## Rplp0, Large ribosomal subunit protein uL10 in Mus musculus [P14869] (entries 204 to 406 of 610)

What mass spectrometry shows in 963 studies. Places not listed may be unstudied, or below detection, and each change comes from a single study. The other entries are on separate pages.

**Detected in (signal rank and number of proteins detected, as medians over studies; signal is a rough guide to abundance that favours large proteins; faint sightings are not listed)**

• Hoxb8-derived neutrophils — #300 of 3900 (1 study)
• lung neutrophils — #300 of 4000 (2 studies, 280 to 310)
• morula — #230 of 2400 (4 studies, 140 to 370)
• spinal cord neural stem cells — #350 of 5400 (1 study)
• LLC cells — #350 of 5500 (1 study)
• bone marrow-derived dendritic cells — #260 of 2900 (2 studies, 200 to 310)
• liver — #320 of 4400 (98 studies, middle half 240 to 390)
• blood basophils — #290 of 3700 (1 study)
• left atrium — #360 of 5300 (2 studies, 340 to 390)
• lung fibroblasts — #420 of 7100 (1 study)
• hippocampal CA pyramidal cell layer — #310 of 3800 (1 study)
• B16 cells — #380 of 5600 (1 study)
• lung tumor — #360 of 5000 (2 studies, 240 to 470)
• liver endothelial cells — #330 of 4100 (1 study)
• hematopoietic stem cells — #200 of 1500 (3 studies, 52 to 290)
• intestine — #420 of 6000 (4 studies, 330 to 600)
• bone marrow-derived dendritic cells (Mus musculus with Murine coronavirus) — #270 of 2600 (1 study)
• right atrium — #400 of 5500 (2 studies, 350 to 460)
• immortalized bone marrow-derived macrophages — #370 of 4400 (5 studies, 86 to 460)
• germinal vesicle oocytes — #340 of 3800 (2 studies, 310 to 380)
• cortical neurons (Mus musculus with West Nile virus) — #390 of 4800 (1 study)
• lacrimal gland — #220 of 1500 (1 study)
• lung — #410 of 5000 (22 studies, middle half 250 to 580)
• blood myeloid cells — #450 of 6000 (1 study)
• thoracic aorta — #390 of 4400 (2 studies, 380 to 400)
• intestinal juice — #110 of 360 (1 study)
• kidney abscess (Mus musculus with Staphylococcus aureus) — #270 of 2100 (1 study)
• cone photoreceptors — #200 of 1100 (1 study)
• abscess interface (Mus musculus with Staphylococcus aureus) — #280 of 2200 (1 study)
• gonadal white adipocytes — #520 of 7600 (1 study)
• colon tuft cells — #180 of 830 (1 study)
• prefrontal cortex — #460 of 5600 (4 studies, 370 to 1200)
• dentate gyrus granule cell layer — #380 of 3700 (1 study)
• monocytic MDSCs — #280 of 1900 (1 study)
• trachea — #230 of 1300 (1 study)
• circle of Willis — #410 of 4000 (1 study)
• suprachiasmatic nucleus — #260 of 1500 (1 study)
• cornea — #220 of 1000 (2 studies, 210 to 220)
• subcutaneous white adipose tissue — #530 of 6100 (3 studies, 380 to 710)
• gonadal adipose tissue — #550 of 6400 (1 study)
• pancreatic cancer organoids — #500 of 5100 (1 study)
• epididymal white adipose tissue — #490 of 4800 (5 studies, 240 to 700)
• colon absorptive progenitor cells — #290 of 1600 (1 study)
• mast cells — #570 of 6600 (1 study)
• aortic root — #350 of 2400 (1 study)
• skeletal muscle fibers — #270 of 1500 (3 studies, 190 to 320)
• muscle — #420 of 3500 (3 studies, 400 to 450)
• brainstem — #510 of 5000 (2 studies, 270 to 740)
• glomerulus — #470 of 4200 (5 studies, 230 to 910)
• kidney — #490 of 4600 (29 studies, middle half 370 to 600)
• 8-cell embryo — #320 of 1900 (4 studies, 170 to 450)
• ventral tegmental area — #420 of 3200 (1 study)
• renal proximal tubule cells — #330 of 2000 (1 study)
• brown adipose tissue — #460 of 3800 (12 studies, middle half 340 to 600)
• cerebral cortex — #500 of 4500 (15 studies, middle half 440 to 600)
• femur — #450 of 3700 (2 studies, 160 to 740)
• intestinal smooth muscle — #230 of 960 (1 study)
• small intestine — #580 of 6000 (2 studies, 170 to 980)
• retina — #420 of 3100 (15 studies, middle half 320 to 620)
• colon crypt stem cells — #300 of 1600 (1 study)
• kidney cortex — #320 of 1700 (2 studies, 310 to 320)
• diaphragm — #600 of 6100 (1 study)
• right ventricle — #540 of 4800 (4 studies, 410 to 600)
• tibialis anterior muscle — #340 of 1900 (4 studies, 210 to 870)
• cornea (Mus musculus with Homo sapiens) — #220 of 830 (1 study)
• sciatic nerve — #580 of 5500 (6 studies, 320 to 900)
• cardiac endothelial cells — #370 of 2100 (1 study)
• hippocampal slice culture — #340 of 1800 (1 study)
• colon enterocytes — #310 of 1500 (1 study)
• left ventricle — #560 of 4700 (6 studies, 440 to 920)
• intestinal dendritic cells — #200 of 580 (1 study)
• colon secretory progenitor cells — #280 of 1100 (1 study)
• Hoxb8-FL cells — #420 of 2600 (1 study)
• forebrain — #570 of 4700 (2 studies, 300 to 840)
• 1-cell embryo — #370 of 2000 (2 studies, 370 to 380)
• bone marrow myeloid cells — #140 of 300 (1 study)
• MII oocytes — #510 of 3800 (4 studies, 270 to 1000)
• mixed forebrain culture — #490 of 3300 (1 study)
• pulmonary artery smooth muscle cells — #400 of 2200 (1 study)
• primary hepatocytes — #590 of 4900 (2 studies, 210 to 980)
• kidney tubules — #660 of 6100 (2 studies, 650 to 670)
• spinal cord — #490 of 3300 (5 studies, 260 to 960)
• oocytes and preimplantation embryos — #440 of 2600 (1 study)
• extensor digitorum longus muscle — #510 of 3400 (2 studies, 370 to 650)
• cortico-hippocampal neurons — #540 of 3800 (1 study)
• embryonic heart ventricle — #200 of 500 (1 study)
• heart — #520 of 3400 (37 studies, middle half 430 to 740)
• superior mesenteric artery — #450 of 2400 (1 study)
• soleus muscle — #520 of 3300 (8 studies, middle half 390 to 610)
• skeletal muscle — #520 of 3200 (16 studies, middle half 430 to 720)
• 4-cell embryo — #380 of 1700 (4 studies, 330 to 860)
• heart left ventricle — #460 of 2500 (8 studies, middle half 380 to 520)
• triceps brachii muscle — #420 of 2000 (1 study)
• flexor digitorum brevis muscle — #380 of 1700 (1 study)
• lung endothelial cells — #290 of 900 (1 study)
• nucleus pulposus — #630 of 4300 (1 study)
• gastrocnemius muscle — #540 of 3100 (6 studies, 400 to 950)
• metaphase II oocytes — #390 of 1600 (1 study)
• middle cerebral artery — #320 of 1100 (1 study)
• cerebellum — #580 of 3500 (12 studies, middle half 530 to 760)
• 2-cell embryo — #420 of 1800 (2 studies, 390 to 460)
• brain — #660 of 4400 (47 studies, middle half 480 to 850)
• cerebral microvessels — #480 of 2300 (1 study)
• muscle-tendon junction — #590 of 3400 (1 study)
• cortex — #590 of 3400 (4 studies, 440 to 2500)
• heart endothelial cells — #290 of 820 (1 study)
• cochlea — #370 of 1300 (1 study)
• oocytes — #470 of 2000 (7 studies, 94 to 860)
• dorsal root ganglion macrophages — #440 of 1900 (1 study)
• hippocampus — #660 of 4100 (47 studies, middle half 520 to 810)
• saliva — #550 of 2700 (1 study)
• aorta — #630 of 3600 (5 studies, 360 to 970)
• cardiomyocytes — #450 of 1800 (3 studies, 400 to 480)
• sperm — #690 of 4200 (3 studies, 590 to 830)
• liver sinusoidal endothelial cells — #850 of 6500 (1 study)
• skeletal muscle endothelial cells — #300 of 810 (1 study)
• kidney (Mus musculus with Mouse kidney parvovirus) — #490 of 2100 (1 study)
• induced regulatory T cells — #670 of 3800 (1 study)
• hypothalamus — #690 of 3900 (9 studies, middle half 640 to 960)
• amniotic fluid — #250 of 530 (1 study)
• synovial fluid — #500 of 2000 (1 study)
• colon (Mus musculus with Citrobacter rodentium) — #800 of 4700 (1 study)
• aortic arch — #520 of 1900 (2 studies, 340 to 700)
• striatum — #840 of 5100 (9 studies, middle half 700 to 1200)
• small mesenteric artery — #390 of 1100 (1 study)
• tendon — #570 of 2300 (3 studies, 120 to 690)
• thalamus — #860 of 5200 (2 studies, 520 to 1200)
• seminal vesicle — #290 of 560 (1 study)
• medial forebrain bundle — #470 of 1500 (1 study)
• heart infarct border zone — #670 of 2900 (1 study)
• tear fluid — #460 of 1300 (2 studies, 450 to 460)
• dentate gyrus — #790 of 3800 (2 studies, 620 to 950)
• late 1-cell embryo — #930 of 5200 (2 studies, 840 to 1000)
• nucleus accumbens — #540 of 1700 (4 studies, 460 to 1600)
• ventral mesencephalon — #510 of 1500 (1 study)
• PMJ2-R cells — #260 of 370 (1 study)
• rod photoreceptors — #430 of 1100 (1 study)
• frontal cortex — #870 of 4200 (3 studies, 440 to 1300)
• Purkinje cells — #690 of 2600 (1 study)
• late 2-cell embryo — #990 of 5200 (2 studies, 950 to 1000)
• subcutaneous adipose tissue — #1100 of 6200 (2 studies, 430 to 1700)
• motor cortex — #630 of 2100 (1 study)
• corpus callosum — #990 of 5100 (2 studies, 760 to 1200)
• caudate putamen — #540 of 1500 (1 study)
• visceral adipose tissue — #1100 of 6300 (2 studies, 420 to 1900)
• gonadal white adipose tissue — #470 of 1000 (1 study)
• quadriceps muscle — #820 of 3100 (3 studies, 450 to 1600)
• ascites — #570 of 1500 (2 studies, 550 to 600)
• alveolar type 2 cells — #920 of 3700 (1 study)
• olfactory bulb — #1100 of 4800 (2 studies, 370 to 1800)
• medial prefrontal cortex — #770 of 2400 (1 study)
• type II pneumocytes — #640 of 1600 (1 study)
• hepatocellular carcinoma tumor — #520 of 1100 (1 study)
• midbrain — #1200 of 5100 (1 study)
• cultured hippocampal neurons — #1100 of 4400 (1 study)
• colonic mucus — #710 of 1500 (1 study)
• blood plasma — #900 of 2400 (1 study)
• peripheral nerve — #1100 of 2900 (1 study)
• cerebrospinal fluid — #1100 of 2500 (2 studies, 920 to 1300)
• bronchoalveolar lavage fluid — #1100 of 1900 (2 studies, 580 to 1700)
• urine — #1200 of 2000 (1 study)
• activated CD4+ T cells — #2700 of 4800 (1 study)
• mammary xenograft tumor (Homo sapiens with Mus musculus) — #4700 of 8100 (1 study)
• hippocampal graft (Homo sapiens with Mus musculus) — #5300 of 7600 (1 study)

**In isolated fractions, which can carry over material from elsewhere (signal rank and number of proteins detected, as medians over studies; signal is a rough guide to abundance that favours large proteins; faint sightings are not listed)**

• neocortex, 80S ribosomes — #7 of 2200 (1 study)
• neocortex, polysomes — #9 of 2000 (1 study)
• frontal cortex, synaptosomes — #13 of 3000 (1 study)
• B16-F10 cells, protein aggregates — #21 of 1400 (1 study)
• splenic dendritic cells, intracellular compartment — #27 of 1500 (1 study)
• embryonic stem cells, cytosol — #46 of 3300 (1 study)
• C2C12 cells, cytoplasm — #72 of 6900 (1 study)
• MC3T3-E1 cells, matrix vesicles — #47 of 1600 (1 study)
• bone marrow, cytoplasm — #110 of 7300 (1 study)
• embryonic stem cells, ribosome pellet — #38 of 730 (1 study)
• cortical neurons, membranes — #64 of 1900 (1 study)
• adipocytes, extracellular vesicles — #62 of 1800 (1 study)
• stem cells, chromatin — #98 of 4300 (1 study)
• brain, extracellular vesicles — #73 of 2300 (2 studies, 40 to 110)
• liver, extracellular vesicles — #58 of 1400 (1 study)
• embryonic stem cells, nucleus — #100 of 4200 (3 studies, 99 to 510)
• macrophages, ribosomes — #61 of 1400 (1 study)
• embryonic stem cells, mitotic chromosomes — #92 of 3100 (1 study)
• J774 macrophages, light membranes — #96 of 3100 (1 study)
• small intestinal epithelial cells, cytosol — #120 of 4900 (1 study)
• liver, ribosomes — #30 of 280 (1 study)
• brain, ribosomes — #34 of 340 (1 study)
• leptotene/zygotene spermatocytes, chromatin — #78 of 1700 (1 study)
• inferior colliculus, synaptosome-enriched P2 fraction — #140 of 4700 (1 study)
• mesothelial cells, cytosol — #140 of 4200 (1 study)
• embryonic stem cells, ribosome-associated proteins — #59 of 730 (1 study)
• pachytene/diplotene/diakinesis spermatocytes, chromatin — #100 of 2000 (1 study)
• pancreas, soluble fraction — #150 of 4000 (1 study)
• embryonic fibroblasts, membranes — #140 of 3700 (1 study)
• embryonic fibroblasts, chromatin gradient fraction 5 — #57 of 570 (1 study)
• brain, nucleus — #140 of 3100 (1 study)
• placenta, extracellular vesicles — #92 of 1200 (1 study)
• liver, nuclear extract — #220 of 6500 (1 study)
• mesothelial cells, membranes — #220 of 6000 (1 study)
• gonadal white adipocytes, culture medium — #230 of 6900 (1 study)
• Neuro-2a cells, soluble fraction — #100 of 1300 (1 study)
• GT1-7 cells, mitochondria — #170 of 3400 (1 study)
• liver, nucleus — #160 of 2800 (1 study)
• thymus, ribosomes — #45 of 230 (1 study)